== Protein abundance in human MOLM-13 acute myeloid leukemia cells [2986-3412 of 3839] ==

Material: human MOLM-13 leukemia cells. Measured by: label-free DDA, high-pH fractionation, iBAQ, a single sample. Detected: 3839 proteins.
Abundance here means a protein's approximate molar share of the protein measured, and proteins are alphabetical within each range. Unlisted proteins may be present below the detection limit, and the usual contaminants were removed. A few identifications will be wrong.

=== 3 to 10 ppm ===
gene,accession,protein_name
ABCC1,P33527,Multidrug resistance-associated protein 1
ADAP1,O75689,Arf-GAP with dual PH domain-containing protein 1
AKAP9,Q99996,A-kinase anchor protein 9
ALCAM,Q13740,CD166 antigen
ANAPC1,Q9H1A4,Anaphase-promoting complex subunit 1
ANAPC11,Q9NYG5,Anaphase-promoting complex subunit 11
ANKRD52,Q8NB46,Serine/threonine-protein phosphatase 6 regulatory ankyrin repeat subunit C
AP4B1,Q9Y6B7,AP-4 complex subunit beta-1
ARHGAP27,Q6ZUM4,Rho GTPase-activating protein 27
ASCC2,Q9H1I8,Activating signal cointegrator 1 complex subunit 2
AVL9,Q8NBF6,Late secretory pathway protein AVL9 homolog
BOLA1,Q9Y3E2,BolA-like protein 1
BPTF,Q12830,Nucleosome-remodeling factor subunit BPTF
BSDC1,Q9NW68,BSD domain-containing protein 1
CAMLG,P49069,Guided entry of tail-anchored proteins factor CAMLG
CAVIN2,O95810,Caveolae-associated protein 2
CDCA2,Q69YH5,Cell division cycle-associated protein 2
CDCA5,Q96FF9,Sororin
CDK12,Q9NYV4,Cyclin-dependent kinase 12
CDK5RAP1,Q96SZ6,Mitochondrial tRNA methylthiotransferase CDK5RAP1
CLASP2,E7ERI8,CLIP-associating protein 1
CMIP,Q8IY22,C-Maf-inducing protein
CNOT6L,Q96LI5,CCR4-NOT transcription complex subunit 6-like
COG4,Q9H9E3,Conserved oligomeric Golgi complex subunit 4
COPS3,Q9UNS2,COP9 signalosome complex subunit 3
CPSF4,O95639,Cleavage and polyadenylation specificity factor subunit 4
CUL1,Q13616,Cullin-1
DPH2,Q9BQC3,2-(3-amino-3-carboxypropyl)histidine synthase subunit 2
DTNBP1,Q96EV8,Dysbindin
EEF1AKMT4/EEF1AKMT4-ECE2,P0DPD7,EEF1A lysine methyltransferase 4
EFL1,Q7Z2Z2,Elongation factor-like GTPase 1
ENOPH1,Q9UHY7,Enolase-phosphatase E1
EP300,Q09472,Histone acetyltransferase p300
EP400,Q96L91,E1A-binding protein p400
ERAP1,Q9NZ08,Endoplasmic reticulum aminopeptidase 1
ERCC3,P19447,General transcription and DNA repair factor IIH helicase/translocase subunit XPB
EXD2,Q9NVH0,Exonuclease 3'-5' domain-containing protein 2
FBP1,P09467,"Fructose-1,6-bisphosphatase 1"
FMR1,A0A087WY29,Fragile X mental retardation protein 1
FOCAD,Q5VW36,Focadhesin
FRYL,O94915,Protein furry homolog-like
GFM2,Q969S9,"Ribosome-releasing factor 2, mitochondrial"
GLA,P06280,Alpha-galactosidase A
GNL2,Q13823,Nucleolar GTP-binding protein 2
GPATCH8,Q9UKJ3,G patch domain-containing protein 8
GTF3C1,Q12789,General transcription factor 3C polypeptide 1
HAUS6,Q7Z4H7,HAUS augmin-like complex subunit 6
HSDL2,Q6YN16,Hydroxysteroid dehydrogenase-like protein 2
ITPK1,Q13572,Inositol-tetrakisphosphate 1-kinase
KAT7,O95251,Histone acetyltransferase KAT7
KDM3B,Q7LBC6,Lysine-specific demethylase 3B
KIF20A,O95235,Kinesin-like protein KIF20A
KIFBP,Q96EK5,KIF-binding protein
LDB1,Q86U70,LIM domain-binding protein 1
LONP2,Q86WA8,"Lon protease homolog 2, peroxisomal"
LTN1,O94822,E3 ubiquitin-protein ligase listerin
MAN2B2,Q9Y2E5,Epididymis-specific alpha-mannosidase
MAP2K6,P52564,Dual specificity mitogen-activated protein kinase kinase 6
MAP7D3,Q8IWC1,MAP7 domain-containing protein 3
MAPK12,P53778,Mitogen-activated protein kinase 12
MAPK3,P27361,Mitogen-activated protein kinase 3
MIB1,Q86YT6,E3 ubiquitin-protein ligase MIB1
MIS18BP1,Q6P0N0,Mis18-binding protein 1
MON1B,Q7L1V2,Vacuolar fusion protein MON1 homolog B
MSH3,P20585,DNA mismatch repair protein Msh3
MTG2,Q9H4K7,Mitochondrial ribosome-associated GTPase 2
MYO9B,Q13459,Unconventional myosin-IXb
N4BP1,O75113,NEDD4-binding protein 1
NARF,Q9UHQ1,Nuclear prelamin A recognition factor
NCKAP1,Q9Y2A7,Nck-associated protein 1
NDUFAF1,Q9Y375,"Complex I intermediate-associated protein 30, mitochondrial"
NHERF2,Q15599,Na(+)/H(+) exchange regulatory cofactor NHE-RF2
NISCH,Q9Y2I1,Nischarin
NOCT,Q9UK39,Nocturnin
NPC1,O15118,NPC intracellular cholesterol transporter 1
NSMAF,Q92636,Protein FAN
NUP85,Q9BW27,Nuclear pore complex protein Nup85
OCRL,Q01968,Inositol polyphosphate 5-phosphatase OCRL
OSBPL11,Q9BXB4,Oxysterol-binding protein-related protein 11
PATZ1,Q9HBE1,"POZ-, AT hook-, and zinc finger-containing protein 1"
PEX5,P50542,Peroxisomal targeting signal 1 receptor
PHF14,O94880,PHD finger protein 14
PIGO,Q8TEQ8,"GPI ethanolamine phosphate transferase 3, catalytic subunit"
PLS3,P13797,Plastin-3
PLXNB2,O15031,Plexin-B2
PPCS,Q9HAB8,Phosphopantothenate--cysteine ligase
PRKAB1,Q9Y478,5'-AMP-activated protein kinase subunit beta-1
PRKCI,P41743,Protein kinase C iota type
PRKD2,Q9BZL6,Serine/threonine-protein kinase D2
PTPN6,P29350,Tyrosine-protein phosphatase non-receptor type 6
PUM3,Q15397,Pumilio homolog 3
RAB11FIP1,Q6WKZ4,Rab11 family-interacting protein 1
RABEP1,Q15276,Rab GTPase-binding effector protein 1
RAD51C,O43502,DNA repair protein RAD51 homolog 3
RASA1,P20936,Ras GTPase-activating protein 1
RBM33,Q96EV2,RNA-binding protein 33
RBM42,Q9BTD8,RNA-binding protein 42
RCC1L,Q96I51,RCC1-like G exchanging factor-like protein
RECQL4,O94761,ATP-dependent DNA helicase Q4
RFX5,P48382,DNA-binding protein RFX5
RINT1,Q6NUQ1,RAD50-interacting protein 1
RIPOR1,Q6ZS17,Rho family-interacting cell polarization regulator 1
SAFB,Q15424,Scaffold attachment factor B1
SARAF,Q96BY9,Store-operated calcium entry-associated regulatory factor
SLC25A19,Q9HC21,Mitochondrial thiamine pyrophosphate carrier
SLC27A4,Q6P1M0,Long-chain fatty acid transport protein 4
SLC38A7,Q9NVC3,Sodium-coupled neutral amino acid transporter 7
SMG8,Q8ND04,Nonsense-mediated mRNA decay factor SMG8
SNRPB2,P08579,U2 small nuclear ribonucleoprotein B''
SRF,P11831,Serum response factor
STK11IP,Q8N1F8,Serine/threonine-protein kinase 11-interacting protein
STRBP,Q96SI9,Spermatid perinuclear RNA-binding protein
TBC1D22B,Q9NU19,TBC1 domain family member 22B
TBCC,Q15814,Tubulin-specific chaperone C
TCF12,Q99081,Transcription factor 12
THNSL1,Q8IYQ7,Threonine synthase-like 1
TMEM209,Q96SK2,Transmembrane protein 209
TNRC6B,Q9UPQ9,Trinucleotide repeat-containing gene 6B protein
TRAPPC10,P48553,Trafficking protein particle complex subunit 10
TRIM26,Q12899,Tripartite motif-containing protein 26
TTC38,Q5R3I4,Tetratricopeptide repeat protein 38
URGCP,Q8TCY9,Up-regulator of cell proliferation
USP15,Q9Y4E8,Ubiquitin carboxyl-terminal hydrolase 15
USP24,Q9UPU5,Ubiquitin carboxyl-terminal hydrolase 24
WDR36,Q8NI36,WD repeat-containing protein 36
WDR89,Q96FK6,WD repeat-containing protein 89
WRAP73,Q9P2S5,WD repeat-containing protein WRAP73
WRN,Q14191,Bifunctional 3'-5' exonuclease/ATP-dependent helicase WRN
YTHDC2,Q9H6S0,3'-5' RNA helicase YTHDC2
YY1,P25490,Transcriptional repressor protein YY1
ZBTB16,Q05516,Zinc finger and BTB domain-containing protein 16
ZDHHC20,Q5W0Z9,Palmitoyltransferase ZDHHC20
ZNF687,Q8N1G0,Zinc finger protein 687
ZNRF2,Q8NHG8,E3 ubiquitin-protein ligase ZNRF2

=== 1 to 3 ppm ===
gene,accession,protein_name
ACAP1,Q15027,"Arf-GAP with coiled-coil, ANK repeat and PH domain-containing protein 1"
ACSS1,Q9NUB1,"Acetyl-coenzyme A synthetase 2-like, mitochondrial"
AEBP2,Q6ZN18,Zinc finger protein AEBP2
AFG2B,Q9BVQ7,ATPase family gene 2 protein homolog B
AGL,P35573,Glycogen debranching enzyme
ALKBH1,Q13686,Nucleic acid dioxygenase ALKBH1
ANAPC2,Q9UJX6,Anaphase-promoting complex subunit 2
ANAPC5,Q9UJX4,Anaphase-promoting complex subunit 5
ANKHD1,Q8IWZ3,Ankyrin repeat and KH domain-containing protein 1
ANKLE2,Q86XL3,Ankyrin repeat and LEM domain-containing protein 2
ANKRD44,Q8N8A2,Serine/threonine-protein phosphatase 6 regulatory ankyrin repeat subunit B
ANXA5,P08758,Annexin A5
AP1G2,O75843,AP-1 complex subunit gamma-like 2
APAF1,O14727,Apoptotic protease-activating factor 1
APOOL,Q6UXV4,MICOS complex subunit MIC27
ARAP1,Q96P48,"Arf-GAP with Rho-GAP domain, ANK repeat and PH domain-containing protein 1"
ARFGAP2,Q8N6H7,ADP-ribosylation factor GTPase-activating protein 2
ARFGAP3,Q9NP61,ADP-ribosylation factor GTPase-activating protein 3
ARHGAP25,P42331,Rho GTPase-activating protein 25
ARHGAP45,Q92619,Rho GTPase-activating protein 45
ARHGAP5,Q13017,Rho GTPase-activating protein 5
ARHGAP6,O43182,Rho GTPase-activating protein 6
ARHGEF10,O15013,Rho guanine nucleotide exchange factor 10
ARID2,Q68CP9,AT-rich interactive domain-containing protein 2
ARID3B,Q8IVW6,AT-rich interactive domain-containing protein 3B
ATF6B,Q99941,Cyclic AMP-dependent transcription factor ATF-6 beta
ATG2A,Q2TAZ0,Autophagy-related protein 2 homolog A
ATG7,O95352,Ubiquitin-like modifier-activating enzyme ATG7
ATP2B1,P20020,Plasma membrane calcium-transporting ATPase 1
ATRX,P46100,Transcriptional regulator ATRX
BANK1,Q8NDB2,B-cell scaffold protein with ankyrin repeats
BCL11A,Q9H165,BCL11 transcription factor A
BLM,P54132,RecQ-like DNA helicase BLM
BRCC3,P46736,Lys-63-specific deubiquitinase BRCC36
C2CD5,Q86YS7,C2 domain-containing protein 5
C3orf38,Q5JPI3,Uncharacterized protein C3orf38
CAMK1,Q14012,Calcium/calmodulin-dependent protein kinase type 1
CC2D1B,Q5T0F9,Coiled-coil and C2 domain-containing protein 1B
CCNL1,Q9UK58,Cyclin-L1
CCNT1,O60563,Cyclin-T1
CDAN1,Q8IWY9,Codanin-1
CDC42BPA,Q5VT25,Serine/threonine-protein kinase MRCK alpha
CEBPE,Q15744,CCAAT/enhancer-binding protein epsilon
CEP135,Q66GS9,Centrosomal protein of 135 kDa
CEP170,Q5SW79,Centrosomal protein of 170 kDa
CEP43,O95684,Centrosomal protein 43
CEP97,Q8IW35,Centrosomal protein of 97 kDa
CHFR,Q96EP1,E3 ubiquitin-protein ligase CHFR
CHLSN,Q9BRJ6,Protein cholesin
CHMP7,Q8WUX9,Charged multivesicular body protein 7
CIP2A,Q8TCG1,Protein CIP2A
CLCC1,Q96S66,Chloride channel CLIC-like protein 1
CLK3,P49761,Dual specificity protein kinase CLK3
COG7,P83436,Conserved oligomeric Golgi complex subunit 7
COQ8A,Q8NI60,"Atypical kinase COQ8A, mitochondrial"
CPNE2,Q96FN4,Copine-2
CRY2,Q49AN0,Cryptochrome-2
CTDP1,Q9Y5B0,RNA polymerase II subunit A C-terminal domain phosphatase
CUL4B,Q13620,Cullin-4B
DAGLB,Q8NCG7,Diacylglycerol lipase-beta
DCAF1,Q9Y4B6,DDB1- and CUL4-associated factor 1
DCAF10,Q5QP82,DDB1- and CUL4-associated factor 10
DCAF12,Q5T6F0,DDB1- and CUL4-associated factor 12
DCAF4/DCAF4L1,Q8WV16,DDB1- and CUL4-associated factor 4
DENND4B,O75064,DENN domain-containing protein 4B
DERPC,P0CG12,Decreased expression in renal and prostate cancer protein
DGKA,P23743,Diacylglycerol kinase alpha
DGKZ,Q13574,Diacylglycerol kinase zeta
DHRS13,Q6UX07,Dehydrogenase/reductase SDR family member 13
DHX40,Q8IX18,Probable ATP-dependent RNA helicase DHX40
DIS3L2,Q8IYB7,DIS3-like exonuclease 2
DLGAP4,Q9Y2H0,Disks large-associated protein 4
DNTTIP2,Q5QJE6,Deoxynucleotidyltransferase terminal-interacting protein 2
DOCK11,Q5JSL3,Dedicator of cytokinesis protein 11
DOHH,Q9BU89,Deoxyhypusine hydroxylase
DPY19L1,Q2PZI1,Protein C-mannosyl-transferase DPY19L1
DRG1,Q9Y295,Developmentally-regulated GTP-binding protein 1
DST,Q03001,Dystonin
EHBP1L1,Q8N3D4,EH domain-binding protein 1-like protein 1
EIF4G3,O43432,Eukaryotic translation initiation factor 4 gamma 3
EMB,Q6PCB8,Embigin
ERBIN,Q96RT1,Erbin
ERCC1,P07992,DNA excision repair protein ERCC-1
ERCC2,P18074,General transcription and DNA repair factor IIH helicase subunit XPD
ERCC6,Q03468,DNA excision repair protein ERCC-6
ERF,P50548,ETS domain-containing transcription factor ERF
ERLEC1,Q96DZ1,Endoplasmic reticulum lectin 1
ESF1,Q9H501,ESF1 homolog
EVI5L,Q96CN4,EVI5-like protein
EXOC1,Q9NV70,Exocyst complex component 1
EXOC2,Q96KP1,Exocyst complex component 2
EXOC4,Q96A65,Exocyst complex component 4
FANCL,Q9NW38,E3 ubiquitin-protein ligase FANCL
FARS2,O95363,"Phenylalanine--tRNA ligase, mitochondrial"
FBXO30,Q8TB52,F-box only protein 30
FKBP15,Q5T1M5,FK506-binding protein 15
FOXP4,Q8IVH2,Forkhead box protein P4
GALNT14,Q96FL9,Polypeptide N-acetylgalactosaminyltransferase 14
GALNT5,Q7Z7M9,Polypeptide N-acetylgalactosaminyltransferase 5
GAN,Q9H2C0,Gigaxonin
GCC1,Q96CN9,GRIP and coiled-coil domain-containing protein 1
GCLC,P48506,Glutamate--cysteine ligase catalytic subunit
GMIP,Q9P107,GEM-interacting protein
GNPAT,O15228,Dihydroxyacetone phosphate acyltransferase
GOLGA4,Q13439,Golgin subfamily A member 4
GSTCD,Q8NEC7,Glutathione S-transferase C-terminal domain-containing protein
GTF3C4,Q9UKN8,General transcription factor 3C polypeptide 4
GTSE1,Q9NYZ3,G2 and S phase-expressed protein 1
HAUS1,Q96CS2,HAUS augmin-like complex subunit 1
HDAC4,P56524,Histone deacetylase 4
HECTD1,Q9ULT8,E3 ubiquitin-protein ligase HECTD1
HERC4,Q5GLZ8,Probable E3 ubiquitin-protein ligase HERC4
HLTF,Q14527,Helicase-like transcription factor
HPS3,Q969F9,BLOC-2 complex member HPS3
HS1BP3,Q53T59,HCLS1-binding protein 3
HTT,P42858,Huntingtin
IFRD1,O00458,Interferon-related developmental regulator 1
IGF2R,P11717,Cation-independent mannose-6-phosphate receptor
INPPL1,O15357,"Phosphatidylinositol 3,4,5-trisphosphate 5-phosphatase 2"
INTS5,Q6P9B9,Integrator complex subunit 5
INTS7,Q9NVH2,Integrator complex subunit 7
INTS9,Q9NV88,Integrator complex subunit 9
ITPR2,Q14571,"Inositol 1,4,5-trisphosphate-gated calcium channel ITPR2"
JMJD6,Q6NYC1,Bifunctional arginine demethylase and lysyl-hydroxylase JMJD6
KANK1,Q14678,KN motif and ankyrin repeat domain-containing protein 1
KANSL1,Q7Z3B3,KAT8 regulatory NSL complex subunit 1
KDM3A,Q9Y4C1,Lysine-specific demethylase 3A
KIF1A,Q12756,Kinesin-like protein KIF1A
KIF20B,Q96Q89,Kinesin-like protein KIF20B
L3MBTL3,Q96JM7,Lethal(3)malignant brain tumor-like protein 3
LCLAT1,Q6UWP7,Lysocardiolipin acyltransferase 1
LENG8,Q96PV6,Leukocyte receptor cluster member 8
LRBA,P50851,Lipopolysaccharide-responsive and beige-like anchor protein
LZTR1,Q8N653,Leucine-zipper-like transcriptional regulator 1
MACROH2A2,Q9P0M6,Core histone macro-H2A.2
MAN1B1,Q9UKM7,"Endoplasmic reticulum mannosyl-oligosaccharide 1,2-alpha-mannosidase"
MAN2A1,Q16706,Alpha-mannosidase 2
MAP4K4,O95819,Mitogen-activated protein kinase kinase kinase kinase 4
MCM3AP,O60318,Germinal-center associated nuclear protein
MEX3C,Q5U5Q3,RNA-binding E3 ubiquitin-protein ligase MEX3C
MGRN1,O60291,E3 ubiquitin-protein ligase MGRN1
MIA2,Q96PC5,Melanoma inhibitory activity protein 2
MICAL1,Q8TDZ2,[F-actin]-monooxygenase MICAL1
MICAL3,Q7RTP6,[F-actin]-monooxygenase MICAL3
MICALL1,Q8N3F8,MICAL-like protein 1
MTF2,Q9Y483,Metal-response element-binding transcription factor 2
MTMR10,Q9NXD2,Myotubularin-related protein 10
MTMR2,Q13614,"Phosphatidylinositol-3,5-bisphosphate 3-phosphatase MTMR2"
MTMR3,Q13615,"Phosphatidylinositol-3,5-bisphosphate 3-phosphatase MTMR3"
MTMR6,Q9Y217,"Phosphatidylinositol-3,5-bisphosphate 3-phosphatase MTMR6"
MTOR,P42345,Serine/threonine-protein kinase mTOR
MTRR,Q9UBK8,Methionine synthase reductase
MTSS2,Q765P7,Protein MTSS 2
MYO18A,Q92614,Unconventional myosin-XVIIIa
MYO1C,O00159,Unconventional myosin-Ic
NAA35,Q5VZE5,"N-alpha-acetyltransferase 35, NatC auxiliary subunit"
NCOA3,Q9Y6Q9,Nuclear receptor coactivator 3
NELFCD,Q8IXH7,Negative elongation factor C/D
NEPRO,Q6NW34,Nucleolus and neural progenitor protein
NEURL4,Q96JN8,Neuralized-like protein 4
NFATC3,Q12968,"Nuclear factor of activated T-cells, cytoplasmic 3"
NFXL1,Q6ZNB6,NF-X1-type zinc finger protein NFXL1
NOL4L,Q96MY1,Nucleolar protein 4-like
NOTCH1,P46531,Neurogenic locus notch homolog protein 1
NRDE2,Q9H7Z3,Nuclear exosome regulator NRDE2
NUFIP1,Q9UHK0,FMR1-interacting protein NUFIP1
ORC3,Q9UBD5,Origin recognition complex subunit 3
PACSIN1,Q9BY11,Protein kinase C and casein kinase substrate in neurons protein 1
PAPOLG,Q9BWT3,Poly(A) polymerase gamma
PARD3,Q8TEW0,Partitioning defective 3 homolog
PATL1,Q86TB9,Protein PAT1 homolog 1
PBRM1,Q86U86,Protein polybromo-1
PBXIP1,Q96AQ6,Pre-B-cell leukemia transcription factor-interacting protein 1
PCYT2,Q99447,Ethanolamine-phosphate cytidylyltransferase
PGM2L1,Q6PCE3,"Glucose 1,6-bisphosphate synthase"
PHACTR4,Q8IZ21,Phosphatase and actin regulator 4
PI4K2A,Q9BTU6,Phosphatidylinositol 4-kinase type 2-alpha
PIEZO1,Q92508,Piezo-type mechanosensitive ion channel component 1
PIKFYVE,Q9Y2I7,1-phosphatidylinositol 3-phosphate 5-kinase
PISD,Q9UG56,"Phosphatidylserine decarboxylase proenzyme, mitochondrial"
PLEKHA5,Q9HAU0,Pleckstrin homology domain-containing family A member 5
POLR1E,Q9GZS1,DNA-directed RNA polymerase I subunit RPA49
POLR3C,Q9BUI4,DNA-directed RNA polymerase III subunit RPC3
POLR3E,Q9NVU0,DNA-directed RNA polymerase III subunit RPC5
PPP1R12C,Q9BZL4,Protein phosphatase 1 regulatory subunit 12C
PRC1,O43663,Protein regulator of cytokinesis 1
PRSS21,Q9Y6M0,Testisin
PSTPIP2,Q9H939,Proline-serine-threonine phosphatase-interacting protein 2
PTGR3,Q8N4Q0,Prostaglandin reductase 3
PTPN23,Q9H3S7,Tyrosine-protein phosphatase non-receptor type 23
PUM2,Q8TB72,Pumilio homolog 2
QTRT2,Q9H974,Queuine tRNA-ribosyltransferase accessory subunit 2
RAD54L,Q92698,DNA repair and recombination protein RAD54-like
RALGAPB,Q86X10,Ral GTPase-activating protein subunit beta
RASA2,Q15283,Ras GTPase-activating protein 2
RBBP9,O75884,Serine hydrolase RBBP9
RBM7,Q9Y580,RNA-binding protein 7
RICTOR,Q6R327,Rapamycin-insensitive companion of mTOR
RIMOC1,A6NDU8,RAB7A-interacting MON1-CCZ1 complex subunit 1
RNF113A,O15541,E3 ubiquitin-protein ligase RNF113A
RNGTT,O60942,mRNA-capping enzyme
RPAP1,Q9BWH6,RNA polymerase II-associated protein 1
RREB1,Q92766,Ras-responsive element-binding protein 1
RSBN1,Q5VWQ0,Lysine-specific demethylase 9
SAMD4B,Q5PRF9,Protein Smaug homolog 2
SASS6,Q6UVJ0,Spindle assembly abnormal protein 6 homolog
SBF1,O95248,Myotubularin-related protein 5
SCAP,Q12770,Sterol regulatory element-binding protein cleavage-activating protein
SCLT1,Q96NL6,Sodium channel and clathrin linker 1
SCO1,O75880,"Protein SCO1 homolog, mitochondrial"
SCYL3,Q8IZE3,Protein-associating with the carboxyl-terminal domain of ezrin
SEC14L1,Q92503,SEC14-like protein 1
SHCBP1,Q8NEM2,SHC SH2 domain-binding protein 1
SIRT1,Q96EB6,NAD-dependent protein deacetylase sirtuin-1
SKIC3,Q6PGP7,Superkiller complex protein 3
SLC2A3/SLC2A14,P11169,"Solute carrier family 2, facilitated glucose transporter member 3"
SLC35E1,Q96K37,Solute carrier family 35 member E1
SLK,Q9H2G2,STE20-like serine/threonine-protein kinase
SLMAP,Q14BN4,Sarcolemmal membrane-associated protein
SNRK,Q9NRH2,SNF-related serine/threonine-protein kinase
SNX33,Q8WV41,Sorting nexin-33
SPAG5,Q96R06,Sperm-associated antigen 5
SPAG9,O60271,C-Jun-amino-terminal kinase-interacting protein 4
SPATS2,Q86XZ4,Spermatogenesis-associated serine-rich protein 2
SPC25,Q9HBM1,Kinetochore protein Spc25
SPTY2D1,Q68D10,Protein SPT2 homolog
SRGAP2,O75044,SLIT-ROBO Rho GTPase-activating protein 2
ST6GAL1,P15907,"Beta-galactoside alpha-2,6-sialyltransferase 1"
STAM2,O75886,Signal transducing adapter molecule 2
STAR,P49675,"Steroidogenic acute regulatory protein, mitochondrial"
STAT2,P52630,Signal transducer and activator of transcription 2
STK35/PDIK1L,Q8TDR2,Serine/threonine-protein kinase 35
SUZ12,Q15022,Polycomb protein SUZ12
SYNJ1,O43426,Synaptojanin-1
SYTL1,Q8IYJ3,Synaptotagmin-like protein 1
TAF1C,Q15572,TATA box-binding protein-associated factor RNA polymerase I subunit C
TAF5,Q15542,Transcription initiation factor TFIID subunit 5
TAF5L,O75529,TAF5-like RNA polymerase II p300/CBP-associated factor-associated factor 65 kDa subunit 5L
TARBP1,Q13395,tRNA (guanosine(18)-2'-O)-methyltransferase TARBP1
TASOR,Q9UK61,Protein TASOR
TASOR2,Q5VWN6,Protein TASOR 2
TBC1D9B,Q66K14,TBC1 domain family member 9B
TBK1,Q9UHD2,Serine/threonine-protein kinase TBK1
TDP1,Q9NUW8,Tyrosyl-DNA phosphodiesterase 1
THAP11,Q96EK4,THAP domain-containing protein 11
THOC5,Q13769,THO complex subunit 5
TLN2,Q9Y4G6,Talin-2
TMEM214,Q6NUQ4,Transmembrane protein 214
TOPBP1,Q92547,DNA topoisomerase 2-binding protein 1
TOR1AIP2,Q8NFQ8,Torsin-1A-interacting protein 2
TOR4A,Q9NXH8,Torsin-4A
TRAFD1,O14545,TRAF-type zinc finger domain-containing protein 1
TRMU,O75648,Mitochondrial tRNA-specific 2-thiouridylase 1
TRRAP,Q9Y4A5,Transformation/transcription domain-associated protein
TTI1,O43156,TELO2-interacting protein 1 homolog
TUBB2B/TUBB2A,Q9BVA1,Tubulin beta-2B chain
TUBGCP4,Q9UGJ1,Gamma-tubulin complex component 4
TUT4,Q5TAX3,Terminal uridylyltransferase 4
UBAC1,Q9BSL1,Ubiquitin-associated domain-containing protein 1
UBE3A,Q05086,Ubiquitin-protein ligase E3A
UBR2,Q8IWV8,E3 ubiquitin-protein ligase UBR2
UGDH,O60701,UDP-glucose 6-dehydrogenase
UNC80,Q8N2C7,Protein unc-80 homolog
URB2,Q14146,Unhealthy ribosome biogenesis protein 2 homolog
USP16,Q9Y5T5,Ubiquitin carboxyl-terminal hydrolase 16
USP19,O94966,Ubiquitin carboxyl-terminal hydrolase 19
USP36,Q9P275,Ubiquitin carboxyl-terminal hydrolase 36
USP4,Q13107,Ubiquitin carboxyl-terminal hydrolase 4
USP48,Q86UV5,Ubiquitin carboxyl-terminal hydrolase 48
UTRN,P46939,Utrophin
VIRMA,Q69YN4,Protein virilizer homolog
VPS13C,Q709C8,Intermembrane lipid transfer protein VPS13C
VPS26B,Q4G0F5,Vacuolar protein sorting-associated protein 26B
WASHC4,Q2M389,WASH complex subunit 4
WASHC5,Q12768,WASH complex subunit 5
WDFY1,Q8IWB7,WD repeat and FYVE domain-containing protein 1
WDR37,Q9Y2I8,WD repeat-containing protein 37
WDR7,Q9Y4E6,WD repeat-containing protein 7
WNK1,Q9H4A3,Serine/threonine-protein kinase WNK1
WWP2,O00308,NEDD4-like E3 ubiquitin-protein ligase WWP2
XPC,Q01831,DNA repair protein complementing XP-C cells
ZBTB48,P10074,Zinc finger and BTB domain-containing protein 48
ZC3H14,Q6PJT7,Zinc finger CCCH domain-containing protein 14
ZCCHC8,Q6NZY4,Zinc finger CCHC domain-containing protein 8
ZFPM1,Q8IX07,Zinc finger protein ZFPM1
ZFYVE16,Q7Z3T8,Zinc finger FYVE domain-containing protein 16
ZGPAT,Q8N5A5,Zinc finger CCCH-type with G patch domain-containing protein
ZNF131,P52739,Zinc finger protein 131
ZNF569,Q5MCW4,Zinc finger protein 569
ZNF580,Q9UK33,Zinc finger protein 580
ZNF622,Q969S3,Cytoplasmic 60S subunit biogenesis factor ZNF622
ZNF732,B4DXR9,Zinc finger protein 732
ZYG11B,Q9C0D3,Protein zyg-11 homolog B